# Blood plasma proteome of primiparous dairy cows (Bos taurus)

Blood plasma was collected from first-lactation (primiparous) dairy cows that differed in genetic merit for fertility, and its proteins were measured by label-free data-independent acquisition mass spectrometry. High- and low-fertility animals are pooled here, so the list describes the plasma of these cows irrespective of fertility. Highly concentrated carrier, clotting and immune proteins dominate.

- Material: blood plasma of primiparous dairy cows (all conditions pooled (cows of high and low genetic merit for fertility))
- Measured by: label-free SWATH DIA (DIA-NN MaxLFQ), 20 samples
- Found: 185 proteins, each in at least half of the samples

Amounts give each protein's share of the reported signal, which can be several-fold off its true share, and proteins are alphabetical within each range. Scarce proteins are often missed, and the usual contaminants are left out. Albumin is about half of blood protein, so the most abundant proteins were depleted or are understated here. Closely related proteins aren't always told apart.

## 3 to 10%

| gene or accession | name |
| --- | --- |
| A0A3Q1M3L6 | Ig-like domain-containing protein |
| A2M | Alpha-2-macroglobulin |
| ALB | Albumin |
| APOA1 | Apolipoprotein A-I |
| F1MLW7 | Ig-like domain-containing protein |
| FGA | Fibrinogen alpha chain |
| FGB | Fibrinogen beta chain |
| G3N0V0 | Uncharacterized protein |
| TF | Serotransferrin |

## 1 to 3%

| id | name |
| --- | --- |
| A0A3Q1LPG0 | Ig-like domain-containing protein |
| A0A3Q1LUE9 | Ig-like domain-containing protein |
| AHSG | Alpha-2-HS-glycoprotein |
| APOA2 | Apolipoprotein A-II |
| C3 | Complement C3 |
| F1MZ96 | Ig-like domain-containing protein |
| FGG | Fibrinogen gamma-B chain |
| G5E513 | Ig mu chain C region |
| G5E5V1 | Ig-like domain-containing protein |
| GC | Vitamin D-binding protein |
| LOC100847119 | Uncharacterized protein |
| SERPINA1 | Alpha-1-antiproteinase |
| SERPINA3-5 | Serpin A3-5 |
| SERPINA3-7 | Serpin A3-7 |

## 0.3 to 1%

| id | name |
| --- | --- |
| A0A3Q1LSF0 | Ig-like domain-containing protein |
| A1BG | Alpha-1B-glycoprotein |
| AMBP | Protein AMBP |
| APOA4 | Apolipoprotein A-IV |
| APOC3 | Apolipoprotein C-III |
| APOH | Beta-2-glycoprotein 1 |
| C4BPA | C4b-binding protein alpha chain |
| C9 | Complement component C9 |
| CFB | Complement factor B |
| CFH | Complement factor H |
| CP | Ceruloplasmin |
| F2 | Prothrombin |
| G3N0S9 | Sushi domain-containing protein |
| HPX | Hemopexin |
| iRT |  |
| ITIH1 | Inter-alpha-trypsin inhibitor heavy chain H1 |
| ITIH2 | Inter-alpha-trypsin inhibitor heavy chain H2 |
| ITIH4 | Inter-alpha-trypsin inhibitor heavy chain H4 |
| JCHAIN | Immunoglobulin J chain |
| KNG1 | Kininogen-1 |
| LOC104968484 | Ig-like domain-containing protein |
| LOC107131209 | C4a anaphylatoxin |
| LOC784932 | SERPIN domain-containing protein |
| LRG1 | Leucine rich alpha-2-glycoprotein 1 |
| ORM1 | Alpha-1-acid glycoprotein |
| PLG | Plasminogen |
| Q2KIT0 | Protein HP-20 homolog |
| Q2KIU3 | Protein HP-25 homolog 2 |
| Q2KIX7 | Protein HP-25 homolog 1 |
| SAO | Amine oxidase |
| SERPINA3-1 | Serpin A3-1 |
| SERPINA3-3 | Serpin A3-3 |
| SERPINA3-7 | Serpin A3-7 |
| SERPINC1 | Antithrombin-III |
| SERPINC1 | Antithrombin-III |
| SERPIND1 | Serpin family D member 1 |
| SERPINF2 | Alpha-2-antiplasmin |
| VTN | Vitronectin |

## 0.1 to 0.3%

| gene | description |
| --- | --- |
| ADIPOQ | Adiponectin |
| APON | ApoN protein |
| AZGP1 | Zinc-alpha-2-glycoprotein |
| C1QA | Complement C1q subcomponent subunit A |
| C4 | Complement C4 |
| C5 | Complement C5a anaphylatoxin |
| C6 | Complement component C6 |
| C7 | Complement component C7 |
| CD5L | CD5 molecule like |
| CFI | Complement factor I |
| CGN1 | Conglutinin |
| CRP | Pentaxin |
| FETUB | Fetuin-B |
| FN1 | Fibronectin |
| G3MXB5 | Ig-like domain-containing protein |
| GSN | Gelsolin |
| HBA | Hemoglobin subunit alpha |
| HBB | Hemoglobin subunit beta |
| HRG | Histidine-rich glycoprotein |
| HRG | Histidine-rich glycoprotein |
| KNG2 | Kininogen-2 |
| LOC506828 | Pregnancy zone protein |
| PON1 | Paraoxonase 1 |
| RBP4 | Retinol-binding protein 4 |
| SERPINA3-8 | Serpin A3-8 |

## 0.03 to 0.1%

| gene | description |
| --- | --- |
| A0A3Q1LJT1 | Ig-like domain-containing protein |
| A0A3Q1LU84 | Ig-like domain-containing protein |
| ACTB/ACTG1 | Actin, cytoplasmic 1 |
| AFM | Afamin |
| AGT | Angiotensinogen |
| AMY2B | Alpha-amylase |
| APOB | Apolipoprotein B |
| APOC2 | Apolipoprotein C-II |
| APOM | Apolipoprotein M |
| B2M | Beta-2-microglobulin |
| C1QB | Complement C1q subcomponent subunit B |
| C1QC | Adiponectin B |
| C1R | Complement subcomponent C1r |
| C1S | Complement C1s subcomponent |
| C4A | C4a anaphylatoxin |
| C8A | Complement C8 alpha chain |
| C8B | Complement component 8 subunit beta |
| C8G | Lipocln_cytosolic_FA-bd_dom domain-containing protein |
| C8G | Uncharacterized protein |
| CD59 | CD59 glycoprotein |
| CLEC3B | Tetranectin |
| CLU | Clusterin |
| CPB2 | Carboxypeptidase B2 |
| ECM1 | Extracellular matrix protein 1 |
| F10 | Coagulation factor X |
| F5 | Coagulation factor V |
| F9 | Coagulation factor IX |
| G5E5T5 | Ig-like domain-containing protein |
| ITIH3 | Inter-alpha-trypsin inhibitor heavy chain H3 |
| LOC506828 | Uncharacterized protein |
| LOC528040 | Complement C3 |
| LOC790886 | Complement factor H |
| LUM | Lumican |
| MBL | Mannose-binding protein C |
| PROS1 | Vitamin K-dependent protein S |
| SAA1 | Serum amyloid A protein |
| SAA4 | Serum amyloid A-4 protein |
| SERPINA10 | SERPINA10 protein |
| SERPINA5 | Plasma serine protease inhibitor |
| SERPINA6 | Corticosteroid-binding globulin |
| SERPINA7 | Thyroxine-binding globulin |
| SERPINF1 | Pigment epithelium-derived factor |
| SERPING1 | Serpin family G member 1 |
| VNN1 | Pantetheinase |

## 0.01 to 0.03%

| gene name | name |
| --- | --- |
| A0A3Q1M667 | Ig-like domain-containing protein |
| APOC4 | Apolipoprotein C-IV |
| APOD | Apolipoprotein D |
| APOE | Apolipoprotein E |
| C2 | Complement C2 |
| CFP | Complement factor properdin |
| COMP | Cartilage oligomeric matrix protein |
| CPN1 | Carboxypeptidase N catalytic chain |
| CPN2 | CPN2 protein |
| CRISP3 | Cysteine-rich secretory protein 2 |
| F12 | Coagulation factor XII |
| F13B | Coagulation factor XIII B chain |
| FBLN1 | Fibulin-1 |
| G3N342 | Uncharacterized protein |
| GPLD1 | Phosphatidylinositol-glycan-specific phospholipase D |
| GPX3 | Glutathione peroxidase 3 |
| HGFAC | HGF activator |
| IGFALS | Insulin-like growth factor binding protein acid labile subunit |
| IGFBP2 | Insulin-like growth factor-binding protein 2 |
| KLKB1 | Plasma kallikrein |
| LBP | Lipopolysaccharide-binding protein |
| LCAT | Lecithin-cholesterol acyltransferase |
| LDHB | L-lactate dehydrogenase B chain |
| LOC100138645 | Amine oxidase |
| LOC525947 | Inhibitor of carbonic anhydrase |
| MGAM | Maltase-glucoamylase |
| P82943 | Regakine-1 |
| PCYOX1 | Prenylcysteine oxidase 1 |
| PGLYRP2 | Peptidoglycan recognition protein 2 |
| PIGR | Polymeric immunoglobulin receptor |
| PLTP | Phospholipid transfer protein |
| SHBG | SHBG protein |
| TTR | Transthyretin |

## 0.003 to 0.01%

| symbol | protein name |
| --- | --- |
| APOF | APOF protein |
| CD14 | Monocyte differentiation antigen CD14 |
| CHIA | Acidic mammalian chitinase |
| EFEMP1 | EGF containing fibulin extracellular matrix protein 1 |
| F11 | Coagulation factor XI |
| F13A1 | Coagulation factor XIII A chain |
| G3MWT1 | Ig-like domain-containing protein |
| HP | Haptoglobin |
| LGALS3BP | Galectin-3-binding protein |
| LOC404103 | BPTI/Kunitz inhibitor domain-containing protein |
| LOC510860 | C4b-binding protein alpha-like |
| LOC519737 | Sushi domain-containing protein |
| MASP1 | Mannan binding lectin serine peptidase 1 |
| MASP2 | Mannan binding lectin serine peptidase 2 |
| MST1 | Hepatocyte growth factor-like protein |
| OSMR | Oncostatin M receptor |
| PROC | Vitamin K-dependent protein C |
| SOD3 | Superoxide dismutase |
| THBS1 | Thrombospondin-1 |
| VWF | von Willebrand factor |

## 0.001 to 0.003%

| symbol | protein |
| --- | --- |
| CL43 | Collectin-43 |
| PPBP | C-X-C motif chemokine |

Albumin, apolipoprotein A-I, transferrin, the fibrinogen alpha and beta chains and several immunoglobulin entries lead the list, followed by alpha-2-macroglobulin, complement C3, serpin A3-5 and the fibrinogen gamma-B chain. Fibrinogen ranks high because the sample is plasma, not serum. Many immunoglobulin entries carry only generic Ig-like domain names in the bovine reference proteome. Values are each protein's share of the summed signal intensity, not absolute amounts.